# GMPS, GMP synthase [glutamine-hydrolyzing] in Canis lupus

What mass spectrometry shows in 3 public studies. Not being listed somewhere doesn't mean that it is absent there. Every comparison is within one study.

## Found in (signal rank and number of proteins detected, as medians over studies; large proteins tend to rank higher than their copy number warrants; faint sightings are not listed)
• endothelial colony-forming cells | #1900 of 7200 (1 study)
• mammary tumor | #1200 of 2000 (1 study)

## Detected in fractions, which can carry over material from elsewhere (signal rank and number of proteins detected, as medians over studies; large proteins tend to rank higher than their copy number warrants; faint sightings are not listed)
• duodenum, mucus | #510 of 3300 (1 study)